## Protein composition of the 3-month-old wild-type mouse lens (rows 1–361 of 2895)

Whole lenses from young adult (3-month-old) wild-type C57BL/6 mice were pooled and profiled by isobaric-tag proteomics. The adult lens is dominated by crystallins that accumulate in fibre cells over life and turn over very slowly.

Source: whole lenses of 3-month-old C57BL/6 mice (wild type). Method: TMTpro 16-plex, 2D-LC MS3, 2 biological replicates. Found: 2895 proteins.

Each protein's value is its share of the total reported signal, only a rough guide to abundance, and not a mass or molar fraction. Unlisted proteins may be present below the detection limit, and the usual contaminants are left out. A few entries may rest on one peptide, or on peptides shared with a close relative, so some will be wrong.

Rank	Gene name	Protein id	Protein name	Share (%)
1	Cryaa	P24622	Alpha-crystallin A chain	32
2	Crybb2	P62696	Beta-crystallin B2	10
3	Cryab	P23927	Alpha-crystallin B chain	8.3
4	Crygb	P04344	Gamma-crystallin B	5.8
5	Crybb1	Q9WVJ5	Beta-crystallin B1	5.5
6	Cryba1	P02525	Beta-crystallin A1	5.5
7	Crygc	Q61597	Gamma-crystallin C	4.6
8	Crybb3	Q9JJU9	Beta-crystallin B3	4.5
9	Crygs	O35486	Gamma-crystallin S	3.5
10	Cryga	P04345	Gamma-crystallin A	2.3
11	Cryge	Q03740	Gamma-crystallin E	2
12	Cryba4	Q9JJV0	Beta-crystallin A4	1.4
13	Cryba2	Q9JJV1	Beta-crystallin A2	1.3
14	Crygd	P04342	Gamma-crystallin D	1.2
15	Fabp5	Q05816	Fatty acid-binding protein 5	0.67
16	Bfsp1	A2AMT1	Filensin	0.35
17	Bfsp2	Q6NVD9	Phakinin	0.25
18	Sptan1	P16546	Spectrin alpha chain, non-erythrocytic 1	0.25
19	Vim	P20152	Vimentin	0.22
20	Gapdh	P16858	Glyceraldehyde-3-phosphate dehydrogenase	0.21
21	Crygn	Q8VHL5	Gamma-crystallin N	0.19
22	Eef1a1	P10126	Elongation factor 1-alpha 1	0.19
23	Lgsn	Q8CIX8	Lengsin	0.17
24	Hspb1	P14602	Heat shock protein beta-1	0.16
25	Pkm	P52480	Pyruvate kinase PKM	0.15
26	Actb	P60710	Actin, cytoplasmic 1	0.14
27	Eno1	P17182	Alpha-enolase	0.13
28	Plec	Q9QXS1	Plectin	0.13
29	Tuba1a	P68369	Tubulin alpha-1A chain	0.13
30	Sptbn1	Q62261	Spectrin beta chain, non-erythrocytic 1	0.13
31	Ipo5	Q8BKC5	Importin-5	0.12
32	Nono	Q99K48	Non-POU domain-containing octamer-binding protein	0.12
33	Gsn	P13020	Gelsolin	0.1
34	Hspa8	P63017	Heat shock cognate 71 kDa protein	0.1
35	Grifin	Q9D1U0	Grifin	0.084
36	Dync1h1	Q9JHU4	Cytoplasmic dynein 1 heavy chain 1	0.081
37	Park7	Q99LX0	Parkinson disease protein 7 homolog	0.08
38	Pgk1	P09411	Phosphoglycerate kinase 1	0.078
39	Ppia	P17742	Peptidyl-prolyl cis-trans isomerase A	0.077
40	Mip	P51180	Lens fiber major intrinsic protein	0.076
41	Eef2	P58252	Elongation factor 2	0.074
42	Uchl1	Q9R0P9	Ubiquitin carboxyl-terminal hydrolase isozyme L1	0.069
43	Tkt	P40142	Transketolase	0.066
44	Pfn1	P62962	Profilin-1	0.065
45	Aldh1a1	P24549	Aldehyde dehydrogenase 1A1	0.063
46	Sptb	P15508	Spectrin beta chain, erythrocytic	0.061
47	Vcp	Q01853	Transitional endoplasmic reticulum ATPase	0.06
48	Gdi2	Q61598	Rab GDP dissociation inhibitor beta	0.059
49	Cltc	Q68FD5	Clathrin heavy chain 1	0.059
50	Gstp1	P19157	Glutathione S-transferase P 1	0.058
51	Sptbn2	Q68FG2	Spectrin beta chain	0.055
52	Prdx1	P35700	Peroxiredoxin-1	0.051
53	Gss	P51855	Glutathione synthetase	0.05
54	Rps23	P62267	Small ribosomal subunit protein uS12	0.049
55	Ass1	P16460	Argininosuccinate synthase	0.043
56	Paics	Q9DCL9	Bifunctional phosphoribosylaminoimidazole carboxylase/phosphoribosylaminoimidazole succinocarboxamide synthetase	0.042
57	Ahnak	E9Q616	AHNAK nucleoprotein (desmoyokin)	0.04
58	Tcp1	P11983	T-complex protein 1 subunit alpha	0.04
59	Rpl5	P47962	Large ribosomal subunit protein uL18	0.039
60	Ndrg1	Q62433	Protein NDRG1	0.038
61	Hsp90aa1	P07901	Heat shock protein HSP 90-alpha	0.038
62	Cct8	P42932	T-complex protein 1 subunit theta	0.038
63	Acta2	P62737	Actin, aortic smooth muscle	0.038
64	Cotl1	Q9CQI6	Coactosin-like protein	0.037
65	Cct6a	P80317	T-complex protein 1 subunit zeta	0.037
66	Rps27a	P62983	Ubiquitin-ribosomal protein eS31 fusion protein	0.035
67	Ldha	P06151	L-lactate dehydrogenase A chain	0.035
68	Ywhae	P62259	14-3-3 protein epsilon	0.034
69	Lim2	P56563	Lens fiber membrane intrinsic protein	0.034
70	Ctnna2	Q61301	Catenin alpha-2	0.034
71	Anxa1	P10107	Annexin A1	0.034
72	Pygl	Q9ET01	Glycogen phosphorylase, liver form	0.034
73	Ank2	Q8C8R3	Ankyrin-2	0.034
74	Hsp90ab1	P11499	Heat shock protein HSP 90-beta	0.032
75	Dstn	Q9R0P5	Destrin	0.032
76	Lgals1	P16045	Galectin-1	0.031
77	Wdr1	O88342	WD repeat-containing protein 1	0.031
78	Kpnb1	P70168	Importin subunit beta-1	0.031
79	Pgam2	O70250	Phosphoglycerate mutase 2	0.03
80	Dbi	P31786	Acyl-CoA-binding protein	0.03
81	Uba1	Q02053	Ubiquitin-like modifier-activating enzyme 1	0.029
82	Npl	Q9DCJ9	N-acetylneuraminate lyase	0.028
83	Eno3	P21550	Beta-enolase	0.027
84	Aldoc	P05063	Fructose-bisphosphate aldolase C	0.027
85	Rack1	P68040	Small ribosomal subunit protein RACK1	0.026
86	Ctnnb1	Q02248	Catenin beta-1	0.026
87	Fasn	P19096	Fatty acid synthase	0.025
88	Aldoa	P05064	Fructose-bisphosphate aldolase A	0.025
89	Cct2	P80314	T-complex protein 1 subunit beta	0.025
90	Rpl10a	P53026	Large ribosomal subunit protein uL1	0.025
91	Gstm5	P48774	Glutathione S-transferase Mu 5	0.024
92	Capn3	Q64691	Calpain-3	0.024
93	Pebp1	P70296	Phosphatidylethanolamine-binding protein 1	0.023
94	Prdx5	P99029	Peroxiredoxin-5, mitochondrial	0.023
95	Tpi1	P17751	Triosephosphate isomerase	0.023
96	Gja8	P28236	Gap junction alpha-8 protein	0.023
97	Gpi	P06745	Glucose-6-phosphate isomerase	0.023
98	Flna	Q8BTM8	Filamin-A	0.023
99	Pygm	Q9WUB3	Glycogen phosphorylase, muscle form	0.022
100	Gstm1	P10649	Glutathione S-transferase Mu 1	0.022
101	Cct3	P80318	T-complex protein 1 subunit gamma	0.022
102	Cct7	P80313	T-complex protein 1 subunit eta	0.022
103	Fn3krp	Q8K274	Ketosamine-3-kinase	0.022
104	Anxa2	P07356	Annexin A2	0.022
105	Npepps	Q11011	Puromycin-sensitive aminopeptidase	0.021
106	Ezr	P26040	Ezrin	0.021
107	Basp1	Q91XV3	Brain acid soluble protein 1	0.021
108	Pgam1	Q9DBJ1	Phosphoglycerate mutase 1	0.021
109	Prdx2	Q61171	Peroxiredoxin-2	0.02
110	Rpl17	Q9CPR4	Large ribosomal subunit protein uL22	0.02
111	Ube2o	Q6ZPJ3	(E3-independent) E2 ubiquitin-conjugating enzyme UBE2O	0.02
112	Vwa5a	Q99KC8	von Willebrand factor A domain-containing protein 5A	0.02
113	Eef1g	Q9D8N0	Elongation factor 1-gamma	0.02
114	Cand1	Q6ZQ38	Cullin-associated NEDD8-dissociated protein 1	0.02
115	Pgm1	Q9D0F9	Phosphoglucomutase-1	0.019
116	Ppp2r1a	Q76MZ3	Serine/threonine-protein phosphatase 2A 65 kDa regulatory subunit A alpha isoform	0.019
117	Actn4	P57780	Alpha-actinin-4	0.019
118	Myh9	Q8VDD5	Myosin-9	0.019
119	Eif3a	P23116	Eukaryotic translation initiation factor 3 subunit A	0.018
120	Rplp0	P14869	Large ribosomal subunit protein uL10	0.018
121	Eif4a1	P60843	Eukaryotic initiation factor 4A-I	0.018
122	Arvcf	P98203	Splicing regulator ARVCF	0.018
123	Psmd2	Q8VDM4	26S proteasome non-ATPase regulatory subunit 2	0.018
124	Rpl3	P27659	Large ribosomal subunit protein uL3	0.018
125	Cct5	P80316	T-complex protein 1 subunit epsilon	0.018
126	Mdh1	P14152	Malate dehydrogenase, cytoplasmic	0.017
127	Sod1	P08228	Superoxide dismutase [Cu-Zn]	0.017
128	Eif4a2	P10630	Eukaryotic initiation factor 4A-II	0.017
129	Stip1	Q60864	Stress-induced-phosphoprotein 1	0.017
130	Glo1	Q9CPU0	Lactoylglutathione lyase	0.017
131	Nme2	Q01768	Nucleoside diphosphate kinase B	0.017
132	Aldh7a1	Q9DBF1	Alpha-aminoadipic semialdehyde dehydrogenase	0.017
133	Ywhag	P61982	14-3-3 protein gamma	0.017
134	Anxa6	P14824	Annexin A6	0.016
135	Bpnt1	Q9Z0S1	3'(2'),5'-bisphosphate nucleotidase 1	0.016
136	Ywhaz	P63101	14-3-3 protein zeta/delta	0.016
137	Nap1l4	Q78ZA7	Nucleosome assembly protein 1-like 4	0.016
138	Dbnl	Q62418	Drebrin-like protein	0.015
139	Usp9x	P70398	Ubiquitin carboxyl-terminal hydrolase 9X	0.015
140	Akr1b1	P45376	Aldo-keto reductase family 1 member B1	0.015
141	Adh5	P28474	Alcohol dehydrogenase class-3	0.015
142	Hspa4	Q61316	Heat shock 70 kDa protein 4	0.015
143	Myo1b	P46735	Unconventional myosin-Ib	0.015
144	Eif5a	P63242	Eukaryotic translation initiation factor 5A-1	0.015
145	Psmc3	O88685	26S proteasome regulatory subunit 6A	0.015
146	Psma2	P49722	Proteasome subunit alpha type-2	0.014
147	Hspa5	P20029	Endoplasmic reticulum chaperone BiP	0.014
148	Rps7	P62082	Small ribosomal subunit protein eS7	0.014
149	Dars1	Q922B2	Aspartate--tRNA ligase, cytoplasmic	0.014
150	Iars1	Q8BU30	Isoleucine--tRNA ligase, cytoplasmic	0.014
151	Ywhah	P68510	14-3-3 protein eta	0.014
152	Pdcd6ip	Q9WU78	Programmed cell death 6-interacting protein	0.014
153	Ran	P62827	GTP-binding nuclear protein Ran	0.014
154	Rps2	P25444	Small ribosomal subunit protein uS5	0.014
155	Rpl7a	P12970	Large ribosomal subunit protein eL8	0.014
156	Eif3b	Q8JZQ9	Eukaryotic translation initiation factor 3 subunit B	0.014
157	Rps3a	P97351	Small ribosomal subunit protein eS1	0.014
158	Rps3	P62908	Small ribosomal subunit protein uS3	0.014
159	Psat1	Q99K85	Phosphoserine aminotransferase	0.013
160	Cops4	O88544	COP9 signalosome complex subunit 4	0.013
161	Cct4	P80315	T-complex protein 1 subunit delta	0.013
162	Eprs1	Q8CGC7	Bifunctional glutamate/proline--tRNA ligase	0.013
163	Rpl6	P47911	Large ribosomal subunit protein eL6	0.013
164	Rps19	Q9CZX8	Small ribosomal subunit protein eS19	0.013
165	Psmb3	Q9R1P1	Proteasome subunit beta type-3	0.013
166	Psma6	Q9QUM9	Proteasome subunit alpha type-6	0.013
167	Yars1	Q91WQ3	Tyrosine--tRNA ligase, cytoplasmic	0.013
168	Pakap	O54931	PALM2-AKAP2 fusion protein	0.013
169	Eif2s3x	Q9Z0N1	Eukaryotic translation initiation factor 2 subunit 3, X-linked	0.013
170	Idh2	P54071	Isocitrate dehydrogenase [NADP], mitochondrial	0.012
171	Pgd	Q9DCD0	6-phosphogluconate dehydrogenase, decarboxylating	0.012
172	S100a6	P14069	Protein S100-A6	0.012
173	Ube2n	P61089	Ubiquitin-conjugating enzyme E2 N	0.012
174	Ddb1	Q3U1J4	DNA damage-binding protein 1	0.012
175	Gclc	P97494	Glutamate--cysteine ligase catalytic subunit	0.012
176	Dpysl2	O08553	Dihydropyrimidinase-related protein 2	0.012
177	Esd	Q9R0P3	S-formylglutathione hydrolase	0.012
178	Synm	Q70IV5	Synemin	0.012
179	Rac1	P63001	Ras-related C3 botulinum toxin substrate 1	0.012
180	Idh1	O88844	Isocitrate dehydrogenase [NADP] cytoplasmic	0.012
181	Rpl23a	P62751	Large ribosomal subunit protein uL23	0.012
182	Capn2	O08529	Calpain-2 catalytic subunit	0.012
183	Prkar1a	Q9DBC7	cAMP-dependent protein kinase type I-alpha regulatory subunit	0.012
184	Phgdh	Q61753	D-3-phosphoglycerate dehydrogenase	0.012
185	Gpd1l	Q3ULJ0	Glycerol-3-phosphate dehydrogenase 1-like protein	0.012
186	Carhsp1	Q9CR86	Calcium-regulated heat stable protein 1	0.012
187	Atp5f1b	P56480	ATP synthase F(1) complex catalytic subunit beta, mitochondrial	0.011
188	Eif2s1	Q6ZWX6	Eukaryotic translation initiation factor 2 subunit 1	0.011
189	Nme1	P15532	Nucleoside diphosphate kinase A	0.011
190	Sars1	P26638	Serine--tRNA ligase, cytoplasmic	0.011
191	Rps4x	P62702	Small ribosomal subunit protein eS4	0.011
192	Pdia6	Q922R8	Protein disulfide-isomerase A6	0.011
193	Otub1	Q7TQI3	Ubiquitin thioesterase OTUB1	0.011
194	Prdx6	O08709	Peroxiredoxin-6	0.011
195	Atp5f1a	Q03265	ATP synthase F(1) complex subunit alpha, mitochondrial	0.011
196	Rpl7	P14148	Large ribosomal subunit protein uL30	0.011
197	Actn1	Q7TPR4	Alpha-actinin-1	0.011
198	Eml2	Q7TNG5	Echinoderm microtubule-associated protein-like 2	0.011
199	Myo6	Q64331	Unconventional myosin-VI	0.011
200	Rpl18a	P62717	Large ribosomal subunit protein eL20	0.011
201	Anxa3	O35639	Annexin A3	0.011
202	Psma1	Q9R1P4	Proteasome subunit alpha type-1	0.011
203	Rps10	P63325	Small ribosomal subunit protein eS10	0.011
204	Rnh1	Q91VI7	Ribonuclease inhibitor	0.011
205	Gpd1	P13707	Glycerol-3-phosphate dehydrogenase [NAD(+)], cytoplasmic	0.011
206	Mtap	Q9CQ65	S-methyl-5'-thioadenosine phosphorylase	0.01
207	Epb41	P48193	Protein 4.1	0.01
208	Pgm5	Q8BZF8	Phosphoglucomutase-like protein 5	0.01
209	Glod4	Q9CPV4	Glyoxalase domain-containing protein 4	0.01
210	Psmc4	P54775	26S proteasome regulatory subunit 6B	0.01
211	Rpl30	P62889	Large ribosomal subunit protein eL30	0.01
212	Xpo1	Q6P5F9	Exportin-1	0.01
213	Add2	Q9QYB8	Beta-adducin	0.01
214	Nap1l1	P28656	Nucleosome assembly protein 1-like 1	0.01
215	Rpl23	P62830	Large ribosomal subunit protein uL14	0.01
216	Ppa1	Q9D819	Inorganic pyrophosphatase	0.01
217	Eif5b	Q05D44	Eukaryotic translation initiation factor 5B	0.01
218	Cars1	Q9ER72	Cysteine--tRNA ligase, cytoplasmic	0.0098
219	Pfkl	P12382	ATP-dependent 6-phosphofructokinase, liver type	0.0098
220	Tppp3	Q9CRB6	Tubulin polymerization-promoting protein family member 3	0.0097
221	Blmh	Q8R016	Bleomycin hydrolase	0.0096
222	Cops2	P61202	COP9 signalosome complex subunit 2	0.0095
223	Nckap1	P28660	Nck-associated protein 1	0.0095
224	Aldh1a7	O35945	Aldehyde dehydrogenase, cytosolic 1	0.0095
225	Pcmt1	P23506	Protein-L-isoaspartate(D-aspartate) O-methyltransferase	0.0094
226	Kif1a	P33173	Kinesin-like protein KIF1A	0.0094
227	Etf1	Q8BWY3	Eukaryotic peptide chain release factor subunit 1	0.0094
228	Fdps	Q920E5	Farnesyl pyrophosphate synthase	0.0093
229	Rdx	P26043	Radixin	0.0092
230	Cfl1	P18760	Cofilin-1	0.0092
231	Cndp2	Q9D1A2	Cytosolic non-specific dipeptidase	0.0092
232	Epb41l2	O70318	Band 4.1-like protein 2	0.0092
233	Rhoa	Q9QUI0	Transforming protein RhoA	0.0092
234	Hsp90b1	P08113	Endoplasmin	0.0092
235	Tdrd7	Q8K1H1	Tudor domain-containing protein 7	0.0092
236	Psmd1	Q3TXS7	26S proteasome non-ATPase regulatory subunit 1	0.0092
237	Ckb	Q04447	Creatine kinase B-type	0.0091
238	Eif3l	Q8QZY1	Eukaryotic translation initiation factor 3 subunit L	0.0091
239	Psmd13	Q9WVJ2	26S proteasome non-ATPase regulatory subunit 13	0.0091
240	Eif3c	Q8R1B4	Eukaryotic translation initiation factor 3 subunit C	0.0091
241	Lars1	Q8BMJ2	Leucine--tRNA ligase, cytoplasmic	0.009
242	Macf1	Q9QXZ0	Microtubule-actin cross-linking factor 1, isoforms 1/2/3/4	0.009
243	Myh10	Q61879	Myosin-10	0.0088
244	Ipo7	Q9EPL8	Importin-7	0.0088
245	Cyrib	Q921M7	CYFIP-related Rac1 interactor B	0.0087
246	Psma3	O70435	Proteasome subunit alpha type-3	0.0086
247	Prep	Q9QUR6	Prolyl endopeptidase	0.0086
248	Lap3	Q9CPY7	Cytosol aminopeptidase	0.0086
249	Rpl4	Q9D8E6	Large ribosomal subunit protein uL4	0.0086
250	Rps17	P63276	Small ribosomal subunit protein eS17	0.0086
251	Caprin2	Q05A80	Caprin-2	0.0085
252	Ppib	P24369	Peptidyl-prolyl cis-trans isomerase B	0.0085
253	Cryz	P47199	Quinone oxidoreductase	0.0084
254	H4c1	P62806	Histone H4	0.0083
255	Napa	Q9DB05	Alpha-soluble NSF attachment protein	0.0083
256	Nif3l1	Q9EQ80	NIF3-like protein 1	0.0082
257	Tpt1	P63028	Translationally-controlled tumor protein	0.0082
258	Dctn1	O08788	Dynactin subunit 1	0.0081
259	Pdia3	P27773	Protein disulfide-isomerase A3	0.0081
260	Psmb5	O55234	Proteasome subunit beta type-5	0.0081
261	P4hb	P09103	Protein disulfide-isomerase	0.008
262	Rpl24	Q8BP67	Large ribosomal subunit protein eL24	0.008
263	Ahcy	P50247	Adenosylhomocysteinase	0.008
264	Tln1	P26039	Talin-1	0.008
265	Psmd3	P14685	26S proteasome non-ATPase regulatory subunit 3	0.008
266	Ap2a1	P17426	AP-2 complex subunit alpha-1	0.0079
267	Tubb5	P99024	Tubulin beta-5 chain	0.0078
268	Psmd6	Q99JI4	26S proteasome non-ATPase regulatory subunit 6	0.0078
269	Cops3	O88543	COP9 signalosome complex subunit 3	0.0078
270	Dnm1l	Q8K1M6	Dynamin-1-like protein	0.0078
271	Hspa9	P38647	Stress-70 protein, mitochondrial	0.0077
272	Cdh2	P15116	Cadherin-2	0.0076
273	Naa15	Q80UM3	N-alpha-acetyltransferase 15, NatA auxiliary subunit	0.0076
274	Akr1a1	Q9JII6	Aldo-keto reductase family 1 member A1	0.0076
275	Eif3e	P60229	Eukaryotic translation initiation factor 3 subunit E	0.0076
276	Rpsa	P14206	Small ribosomal subunit protein uS2	0.0076
277	Flnb	Q80X90	Filamin-B	0.0076
278	Pdia4	P08003	Protein disulfide-isomerase A4	0.0076
279	Atic	Q9CWJ9	Bifunctional purine biosynthesis protein ATIC	0.0076
280	Pygb	Q8CI94	Glycogen phosphorylase, brain form	0.0075
281	Hnrnpu	Q8VEK3	Heterogeneous nuclear ribonucleoprotein U	0.0075
282	Kif5b	Q61768	Kinesin-1 heavy chain	0.0075
283	Rab14	Q91V41	Ras-related protein Rab-14	0.0075
284	G6pdx	Q00612	Glucose-6-phosphate 1-dehydrogenase X	0.0075
285	Rab2a	P53994	Ras-related protein Rab-2A	0.0075
286	Lgals3	P16110	Galectin-3	0.0074
287	Avil	O88398	Advillin	0.0074
288	Cdc42	P60766	Cell division control protein 42 homolog	0.0073
289	Rars1	Q9D0I9	Arginine--tRNA ligase, cytoplasmic	0.0073
290	Naca	P70670	Nascent polypeptide-associated complex subunit alpha, muscle-specific form	0.0072
291	Psmc2	P46471	26S proteasome regulatory subunit 7	0.0072
292	Taldo1	Q93092	Transaldolase	0.0072
293	Rpl8	P62918	Large ribosomal subunit protein uL2	0.0072
294	Usp5	P56399	Ubiquitin carboxyl-terminal hydrolase 5	0.0072
295	Lmna	P48678	Prelamin-A/C	0.0072
296	Plxna1	P70206	Plexin-A1	0.0072
297	Rpl35a	O55142	Large ribosomal subunit protein eL33	0.0071
298	Rps16	P14131	Small ribosomal subunit protein uS9	0.0071
299	Copa	Q8CIE6	Coatomer subunit alpha	0.0071
300	Tjp1	P39447	Tight junction protein 1	0.0071
301	Arl3	Q9WUL7	ADP-ribosylation factor-like protein 3	0.0071
302	Rps12	P63323	Small ribosomal subunit protein eS12	0.0071
303	Eif5	P59325	Eukaryotic translation initiation factor 5	0.0071
304	Psmb1	O09061	Proteasome subunit beta type-1	0.007
305	Pabpc1	P29341	Polyadenylate-binding protein 1	0.007
306	Cap1	P40124	Adenylyl cyclase-associated protein 1	0.0069
307	Psmc1	P62192	26S proteasome regulatory subunit 4	0.0069
308	Gspt1	Q8R050	Eukaryotic peptide chain release factor GTP-binding subunit ERF3A	0.0069
309	Clic5	Q8BXK9	Chloride intracellular channel protein 5	0.0068
310	Cul3	Q9JLV5	Cullin-3	0.0068
311	Hmox1	P14901	Heme oxygenase 1	0.0068
312	Actr2	P61161	Actin-related protein 2	0.0068
313	Metap1	Q8BP48	Methionine aminopeptidase 1	0.0068
314	Hint1	P70349	Adenosine 5'-monophosphoramidase HINT1	0.0068
315	Map4	P27546	Microtubule-associated protein 4	0.0068
316	Lta4h	P24527	Leukotriene A-4 hydrolase	0.0067
317	Pitpna	P53810	Phosphatidylinositol transfer protein alpha isoform	0.0067
318	Ola1	Q9CZ30	Obg-like ATPase 1	0.0067
319	Psma5	Q9Z2U1	Proteasome subunit alpha type-5	0.0066
320	Txn	P10639	Thioredoxin	0.0066
321	Rpl27	P61358	Large ribosomal subunit protein eL27	0.0066
322	Rpl31	P62900	Large ribosomal subunit protein eL31	0.0066
323	Atp1a1	Q8VDN2	Sodium/potassium-transporting ATPase subunit alpha-1	0.0066
324	Gars1	Q9CZD3	Glycine--tRNA ligase	0.0066
325	Aprt	P08030	Adenine phosphoribosyltransferase	0.0066
326	Coro2b	Q8BH44	Coronin-2B	0.0065
327	Capzb	P47757	F-actin-capping protein subunit beta	0.0065
328	Nars1	Q8BP47	Asparagine--tRNA ligase, cytoplasmic	0.0065
329	Ahsa1	Q8BK64	Activator of 90 kDa heat shock protein ATPase homolog 1	0.0065
330	Psme1	P97371	Proteasome activator complex subunit 1	0.0064
331	Atp6v1b2	P62814	V-type proton ATPase subunit B, brain isoform	0.0064
332	Dynll2	Q9D0M5	Dynein light chain 2, cytoplasmic	0.0064
333	Pdlim1	O70400	PDZ and LIM domain protein 1	0.0063
334	Psma4	Q9R1P0	Proteasome subunit alpha type-4	0.0063
335	Asl	Q91YI0	Argininosuccinate lyase	0.0063
336	Rpl15	Q9CZM2	Large ribosomal subunit protein eL15	0.0063
337	Hspd1	P63038	60 kDa heat shock protein, mitochondrial	0.0063
338	Tbcb	Q9D1E6	Tubulin-folding cofactor B	0.0063
339	Csrp1	P97315	Cysteine and glycine-rich protein 1	0.0063
340	Cap2	Q9CYT6	Adenylyl cyclase-associated protein 2	0.0062
341	Gnas	Q6R0H7	Guanine nucleotide-binding protein G(s) subunit alpha isoforms XLas	0.0062
342	Farsb	Q9WUA2	Phenylalanine--tRNA ligase beta subunit	0.0062
343	Pa2g4	P50580	Proliferation-associated protein 2G4	0.0062
344	Psmc5	P62196	26S proteasome regulatory subunit 8	0.0062
345	Thop1	Q8C1A5	Thimet oligopeptidase	0.0062
346	Psmd14	O35593	26S proteasome non-ATPase regulatory subunit 14	0.0061
347	Ide	Q9JHR7	Insulin-degrading enzyme	0.0061
348	Ddt	O35215	D-dopachrome decarboxylase	0.0061
349	Aldh9a1	Q9JLJ2	4-trimethylaminobutyraldehyde dehydrogenase	0.0061
350	Ranbp1	P34022	Ran-specific GTPase-activating protein	0.0061
351	Ap2m1	P84091	AP-2 complex subunit mu	0.0061
352	Hnrnpk	P61979	Heterogeneous nuclear ribonucleoprotein K	0.0061
353	Psmd11	Q8BG32	26S proteasome non-ATPase regulatory subunit 11	0.0061
354	Mars1	Q68FL6	Methionine--tRNA ligase, cytoplasmic	0.006
355	Hspe1	Q64433	10 kDa heat shock protein, mitochondrial	0.006
356	Ap2b1	Q9DBG3	AP-2 complex subunit beta	0.006
357	Mapk1	P63085	Mitogen-activated protein kinase 1	0.006
358	Anxa5	P48036	Annexin A5	0.006
359	Psma7	Q9Z2U0	Proteasome subunit alpha type-7	0.0059
360	Rps5	P97461	Small ribosomal subunit protein uS7	0.0059
361	Stat1	P42225	Signal transducer and activator of transcription 1	0.0059

Alpha-A crystallin leads, followed by beta-B2 and alpha-B crystallins and a range of beta and gamma crystallins. Lens-specific proteins such as lengsin, grifin, the beaded-filament proteins filensin and phakinin, and MIP (aquaporin-0) are well represented. Glycolytic enzymes and cytoskeletal proteins are also present at much lower levels.